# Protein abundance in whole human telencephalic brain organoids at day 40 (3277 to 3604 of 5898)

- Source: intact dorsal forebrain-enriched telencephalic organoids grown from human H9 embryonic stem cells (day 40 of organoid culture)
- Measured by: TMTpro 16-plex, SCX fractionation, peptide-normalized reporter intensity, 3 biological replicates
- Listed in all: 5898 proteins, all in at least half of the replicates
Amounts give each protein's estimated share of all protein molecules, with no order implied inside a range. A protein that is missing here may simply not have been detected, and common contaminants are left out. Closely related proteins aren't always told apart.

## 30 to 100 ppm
gene,description
AARS2,"Alanine--tRNA ligase, mitochondrial"
ABCB7,"Iron-sulfur clusters transporter ABCB7, mitochondrial"
ABCF3,ATP-binding cassette sub-family F member 3
ACAD8,"Isobutyryl-CoA dehydrogenase, mitochondrial"
ACAD9,"Complex I assembly factor ACAD9, mitochondrial"
ACADS,"Short-chain specific acyl-CoA dehydrogenase, mitochondrial"
ACSL1,Long-chain-fatty-acid--CoA ligase 1
AKAP17A,A-kinase anchor protein 17A
ALG8,"Dolichyl pyrophosphate Glc1Man9GlcNAc2 alpha-1,3-glucosyltransferase"
AP1S2,AP-1 complex subunit sigma-2
AP3B1,AP-3 complex subunit beta-1
AP3B2,AP-3 complex subunit beta-2
ARB2A,Cotranscriptional regulator ARB2A
ARFIP2,Arfaptin-2
ARHGAP21,Rho GTPase-activating protein 21
ARHGAP5,Rho GTPase-activating protein 5
ARID2,AT-rich interactive domain-containing protein 2
ARRB1,Beta-arrestin-1
ATAD3A,ATPase family AAA domain-containing protein 3A
ATG16L1,Autophagy-related protein 16-1
ATP2B2,Plasma membrane calcium-transporting ATPase 2
AUP1,Lipid droplet-regulating VLDL assembly factor AUP1
BCAN,Brevican core protein
BCKDHB,"2-oxoisovalerate dehydrogenase subunit beta, mitochondrial"
BDH1,"D-beta-hydroxybutyrate dehydrogenase, mitochondrial"
BLOC1S5,Biogenesis of lysosome-related organelles complex 1 subunit 5
BOLA1,BolA-like protein 1
BPNT2,"Golgi-resident adenosine 3',5'-bisphosphate 3'-phosphatase"
BPTF,Nucleosome-remodeling factor subunit BPTF
BTAF1,TATA-binding protein-associated factor 172
C11orf68,UPF0696 protein C11orf68
C2CD5,C2 domain-containing protein 5
C8orf33,UPF0488 protein C8orf33
CAMSAP2,Calmodulin-regulated spectrin-associated protein 2
CAND2,Cullin-associated NEDD8-dissociated protein 2
CAPN5,Calpain-5
CASC3,Protein CASC3
CASP7,Caspase-7
CBX4,E3 SUMO-protein ligase CBX4
CCDC134,Coiled-coil domain-containing protein 134
CCDC22,Coiled-coil domain-containing protein 22
CCDC92,Coiled-coil domain-containing protein 92
CCS,Copper chaperone for superoxide dismutase
CCSAP,"Centriole, cilia and spindle-associated protein"
CD82,CD82 antigen
CDC23,Cell division cycle protein 23 homolog
CDIPT,CDP-diacylglycerol--inositol 3-phosphatidyltransferase
CEBPZ,CCAAT/enhancer-binding protein zeta
CHAF1A,Chromatin assembly factor 1 subunit A
CIAO1,Probable cytosolic iron-sulfur protein assembly protein CIAO1
CLCC1,Chloride channel CLIC-like protein 1
CLCN7,H(+)/Cl(-) exchange transporter 7
CLPTM1,Putative lipid scramblase CLPTM1
CLUH,Clustered mitochondria protein homolog
COG4,Conserved oligomeric Golgi complex subunit 4
COLGALT1,Procollagen galactosyltransferase 1
COMMD4,COMM domain-containing protein 4
COPS7A,COP9 signalosome complex subunit 7a
CREBBP,CREB-binding protein
CRLF3,Cytokine receptor-like factor 3
CROCC,Rootletin
CRYAB,Alpha-crystallin B chain
CRYL1,Lambda-crystallin homolog
CTDP1,RNA polymerase II subunit A C-terminal domain phosphatase
CTIF,CBP80/20-dependent translation initiation factor
CTSZ,Cathepsin Z
CXCL12,Stromal cell-derived factor 1
CXXC1,CXXC-type zinc finger protein 1
DCN,Decorin
DCP1A,mRNA-decapping enzyme 1A
DDA1,DET1- and DDB1-associated protein 1
DDX47,Probable ATP-dependent RNA helicase DDX47
DENND10,DENN domain-containing protein 10
DENND11,DENN domain-containing protein 11
DGLUCY,"D-glutamate cyclase, mitochondrial"
DHPS,Deoxyhypusine synthase
DHX29,ATP-dependent RNA helicase DHX29
DHX40,Probable ATP-dependent RNA helicase DHX40
DHX57,Putative ATP-dependent RNA helicase DHX57
DIDO1,Death-inducer obliterator 1
DIP2B,Disco-interacting protein 2 homolog B
DNAJC2,DnaJ homolog subfamily C member 2
DNTTIP1,Deoxynucleotidyltransferase terminal-interacting protein 1
DTNA,Dystrobrevin alpha
DVL2,Segment polarity protein dishevelled homolog DVL-2
EEF1G,Elongation factor 1-gamma
EIF4G1,Eukaryotic translation initiation factor 4 gamma 1
ELP2,Elongator complex protein 2
ELP4,Elongator complex protein 4
EML4,Echinoderm microtubule-associated protein-like 4
EPHB2,Ephrin type-B receptor 2
ETNK1,Ethanolamine kinase 1
EXOG,"Nuclease EXOG, mitochondrial"
FAM133B,Protein FAM133B
FAM76B,Protein FAM76B
FBXL20,F-box/LRR-repeat protein 20
FHL2,Four and a half LIM domains protein 2
FOXRED1,FAD-dependent oxidoreductase domain-containing protein 1
GABRA3,Gamma-aminobutyric acid receptor subunit alpha-3
GATAD2A,Transcriptional repressor p66-alpha
GCN1,Stalled ribosome sensor GCN1
GET1,Guided entry of tail-anchored proteins factor 1
GKAP1,G kinase-anchoring protein 1
GLS,"Glutaminase kidney isoform, mitochondrial"
GMIP,GEM-interacting protein
GNA12,Guanine nucleotide-binding protein subunit alpha-12
GNAI1,Guanine nucleotide-binding protein G(i) subunit alpha-1
GNL2,Nucleolar GTP-binding protein 2
GOSR1,Golgi SNAP receptor complex member 1
GPAA1,GPI-anchor transamidase component GPAA1
GRPEL2,"GrpE protein homolog 2, mitochondrial"
GUSB,Beta-glucuronidase
HEXA,Beta-hexosaminidase subunit alpha
HIBADH,"3-hydroxyisobutyrate dehydrogenase, mitochondrial"
HNRNPU,Heterogeneous nuclear ribonucleoprotein U
HSPA12A,Heat shock 70 kDa protein 12A
IKBKG,NF-kappa-B essential modulator
IMP3,U3 small nucleolar ribonucleoprotein protein IMP3
IRF2BP2,Interferon regulatory factor 2-binding protein 2
ISG15,Ubiquitin-like protein ISG15
ITSN1,Intersectin-1
IVNS1ABP,Influenza virus NS1A-binding protein
JUP,Junction plakoglobin
KATNAL1,Katanin p60 ATPase-containing subunit A-like 1
KDM5C,Lysine-specific demethylase 5C
KIDINS220,Kinase D-interacting substrate of 220 kDa
KIF2C,Kinesin-like protein KIF2C
KIF4A,Chromosome-associated kinesin KIF4A
KRI1,Protein KRI1 homolog
LARP4B,La-related protein 4B
LMAN2L,VIP36-like protein
LNPEP,Leucyl-cystinyl aminopeptidase
LRSAM1,E3 ubiquitin-protein ligase LRSAM1
MAN2B1,Lysosomal alpha-mannosidase
MANBA,Beta-mannosidase
MAPK14,Mitogen-activated protein kinase 14
MCCC1,"Methylcrotonoyl-CoA carboxylase subunit alpha, mitochondrial"
MDC1,Mediator of DNA damage checkpoint protein 1
MECR,"Enoyl-[acyl-carrier-protein] reductase, mitochondrial"
MED24,Mediator of RNA polymerase II transcription subunit 24
MED8,Mediator of RNA polymerase II transcription subunit 8
MICALL1,MICAL-like protein 1
MICU1,"Calcium uptake protein 1, mitochondrial"
MINPP1,Multiple inositol polyphosphate phosphatase 1
MLH1,DNA mismatch repair protein Mlh1
MLLT1,Protein ENL
MORF4L1,Mortality factor 4-like protein 1
MPZL1,Myelin protein zero-like protein 1
MRPL18,Large ribosomal subunit protein uL18m
MRPL2,Large ribosomal subunit protein uL2m
MRPL35,Large ribosomal subunit protein bL35m
MRPL43,Large ribosomal subunit protein mL43
MRPL46,Large ribosomal subunit protein mL46
MSANTD2,Myb/SANT-like DNA-binding domain-containing protein 2
MTA1,Metastasis-associated protein MTA1
MTX1,Metaxin-1
MTX3,Metaxin-3
MVB12B,Multivesicular body subunit 12B
NAA25,"N-alpha-acetyltransferase 25, NatB auxiliary subunit"
NAA38,"N-alpha-acetyltransferase 38, NatC auxiliary subunit"
NACC1,Nucleus accumbens-associated protein 1
NCAM2,Neural cell adhesion molecule 2
NCBP3,Nuclear cap-binding protein subunit 3
NDUFB8,"NADH dehydrogenase [ubiquinone] 1 beta subcomplex subunit 8, mitochondrial"
NDUFS7,"NADH dehydrogenase [ubiquinone] iron-sulfur protein 7, mitochondrial"
NF2,Merlin
NGDN,Neuroguidin
NKRF,NF-kappa-B-repressing factor
NLGN3,Neuroligin-3
NME7,Nucleoside diphosphate kinase homolog 7
NOL11,Nucleolar protein 11
NOP16,Nucleolar protein 16
NOPCHAP1,NOP protein chaperone 1
NR2E1,Nuclear receptor subfamily 2 group E member 1
NSMCE3,Non-structural maintenance of chromosomes element 3 homolog
NT5DC3,5'-nucleotidase domain-containing protein 3
NUDT12,NAD-capped RNA hydrolase NUDT12
NUMB,Protein numb homolog
NUSAP1,Nucleolar and spindle-associated protein 1
OPTN,Optineurin
OS9,Protein OS-9
OTUD6B,Deubiquitinase OTUD6B
PAK4,Serine/threonine-protein kinase PAK 4
PALS1,Protein PALS1
PARP16,Protein mono-ADP-ribosyltransferase PARP16
PC,"Pyruvate carboxylase, mitochondrial"
PCK2,"Phosphoenolpyruvate carboxykinase [GTP], mitochondrial"
PDE1A,"Dual specificity calcium/calmodulin-dependent 3',5'-cyclic nucleotide phosphodiesterase 1A"
PDPK1,3-phosphoinositide-dependent protein kinase 1
PEG10,Retrotransposon-derived protein PEG10
PEX5,Peroxisomal targeting signal 1 receptor
PGGT1B,Geranylgeranyl transferase type-1 subunit beta
PHF23,PHD finger protein 23
PIP5K1A,Phosphatidylinositol 4-phosphate 5-kinase type-1 alpha
PITPNC1,Cytoplasmic phosphatidylinositol transfer protein 1
PKN2,Serine/threonine-protein kinase N2
PLCB3,"1-phosphatidylinositol 4,5-bisphosphate phosphodiesterase beta-3"
PLGRKT,Plasminogen receptor (KT)
PLPPR1,Phospholipid phosphatase-related protein type 1
PLXNB1,Plexin-B1
PM20D2,Xaa-Arg dipeptidase
PNPO,Pyridoxine-5'-phosphate oxidase
POLD3,DNA polymerase delta subunit 3
POLR2D,DNA-directed RNA polymerase II subunit RPB4
POLR3C,DNA-directed RNA polymerase III subunit RPC3
PPHLN1,Periphilin-1
PPIL2,RING-type E3 ubiquitin-protein ligase PPIL2
PPM1F,Protein phosphatase 1F
PPP2R5A,Serine/threonine-protein phosphatase 2A 56 kDa regulatory subunit alpha isoform
PPP3CB,Serine/threonine-protein phosphatase 2B catalytic subunit beta isoform
PREX1,"Phosphatidylinositol 3,4,5-trisphosphate-dependent Rac exchanger 1 protein"
PRKACB,cAMP-dependent protein kinase catalytic subunit beta
PRKCI,Protein kinase C iota type
PRMT2,Protein arginine N-methyltransferase 2
PRMT9,Protein arginine N-methyltransferase 9
PRR36,Proline-rich protein 36
PRRC1,Protein PRRC1
PSMF1,Proteasome inhibitor PI31 subunit
PTCD3,Small ribosomal subunit protein mS39
PTPRF,Receptor-type tyrosine-protein phosphatase F
PUS7,Pseudouridylate synthase 7 homolog
QTRT2,Queuine tRNA-ribosyltransferase accessory subunit 2
RAB24,Ras-related protein Rab-24
RAB39B,Ras-related protein Rab-39B
RAB3C,Ras-related protein Rab-3C
RABEPK,Rab9 effector protein with kelch motifs
RAF1,RAF proto-oncogene serine/threonine-protein kinase
RAI14,Ankycorbin
RALGAPB,Ral GTPase-activating protein subunit beta
RAP2B,Ras-related protein Rap-2b
RASA1,Ras GTPase-activating protein 1
RBM4,RNA-binding protein 4
RBM6,RNA-binding protein 6
REL,Proto-oncogene c-Rel
RFX3,Transcription factor RFX3
RGS17,Regulator of G-protein signaling 17
RIC8B,Chaperone Ric-8B
RIOX1,Ribosomal oxygenase 1
RNF181,E3 ubiquitin-protein ligase RNF181
RNGTT,mRNA-capping enzyme
RPF2,Ribosome production factor 2 homolog
RPIA,Ribose-5-phosphate isomerase
RRP12,RRP12-like protein
SAT2,Thialysine N-epsilon-acetyltransferase
SCAF8,SR-related and CTD-associated factor 8
SCRN2,Secernin-2
SDF4,45 kDa calcium-binding protein
SEC23B,Protein transport protein Sec23B
SELENON,Selenoprotein N
SEPHS2,"Selenide, water dikinase 2"
SERINC1,Serine incorporator 1
SERPINE2,Glia-derived nexin
SETMAR,Histone-lysine N-methyltransferase SETMAR
SLC1A5,Neutral amino acid transporter B(0)
SLC25A10,Mitochondrial dicarboxylate carrier
SLC41A3,Solute carrier family 41 member 3
SLC66A2,Solute carrier family 66 member 2
SMAD2,Mothers against decapentaplegic homolog 2
SMPD4,Sphingomyelin phosphodiesterase 4
SORBS3,Vinexin
SOX2,Transcription factor SOX-2
SPATS2L,SPATS2-like protein
SPC24,Kinetochore protein Spc24
SPECC1L,Cytospin-A
SPRYD7,SPRY domain-containing protein 7
SRRM1,Serine/arginine repetitive matrix protein 1
SSNA1,Microtubule nucleation factor SSNA1
SSTR2,Somatostatin receptor type 2
STAT3,Signal transducer and activator of transcription 3
STK38L,Serine/threonine-protein kinase 38-like
STRN,Striatin
STX2,Syntaxin-2
STX6,Syntaxin-6
SYNRG,Synergin gamma
TAGLN2,Transgelin-2
TBC1D10B,TBC1 domain family member 10B
TBC1D5,TBC1 domain family member 5
TBL3,Transducin beta-like protein 3
TCF3,Transcription factor E2-alpha
TDP1,Tyrosyl-DNA phosphodiesterase 1
TFCP2,Alpha-globin transcription factor CP2
TFE3,Transcription factor E3
TFIP11,Tuftelin-interacting protein 11
TGFBRAP1,Transforming growth factor-beta receptor-associated protein 1
TGOLN2,Trans-Golgi network integral membrane protein 2
TIGAR,"Fructose-2,6-bisphosphatase TIGAR"
TIMP3,Metalloproteinase inhibitor 3
TLE3,Transducin-like enhancer protein 3
TLN2,Talin-2
TM9SF4,Transmembrane 9 superfamily member 4
TMCO1,Calcium load-activated calcium channel
TMEM209,Transmembrane protein 209
TMEM68,DGAT1/2-independent enzyme synthesizing storage lipids
TMX2,Thioredoxin-related transmembrane protein 2
TNC,Tenascin
TOR1A,Torsin-1A
TOR1AIP2,Torsin-1A-interacting protein 2
TPX2,Targeting protein for Xklp2
TRAFD1,TRAF-type zinc finger domain-containing protein 1
TRIM26,Tripartite motif-containing protein 26
TRNT1,"CCA tRNA nucleotidyltransferase 1, mitochondrial"
TSC1,Hamartin
TSSC4,U5 small nuclear ribonucleoprotein TSSC4
TTYH1,Protein tweety homolog 1
UBE2E2,Ubiquitin-conjugating enzyme E2 E2
UBE4B,Ubiquitin conjugation factor E4 B
UBXN2B,UBX domain-containing protein 2B
UCK1,Uridine-cytidine kinase 1
UPF2,Regulator of nonsense transcripts 2
UQCC1,Ubiquinol-cytochrome c reductase complex assembly factor 1
USE1,Vesicle transport protein USE1
USP15,Ubiquitin carboxyl-terminal hydrolase 15
UXS1,UDP-glucuronic acid decarboxylase 1
VEZF1,Vascular endothelial zinc finger 1
VPS52,Vacuolar protein sorting-associated protein 52 homolog
VPS8,Vacuolar protein sorting-associated protein 8 homolog
WARS2,"Tryptophan--tRNA ligase, mitochondrial"
WDR37,WD repeat-containing protein 37
WIZ,Protein Wiz
WTAP,Pre-mRNA-splicing regulator WTAP
XPO4,Exportin-4
YARS2,"Tyrosine--tRNA ligase, mitochondrial"
ZBTB14,Zinc finger and BTB domain-containing protein 14
ZBTB8OS,Protein archease
ZC3H13,Zinc finger CCCH domain-containing protein 13
ZC3H7A,Zinc finger CCCH domain-containing protein 7A
ZNF451,E3 SUMO-protein ligase ZNF451
ZNHIT3,Zinc finger HIT domain-containing protein 3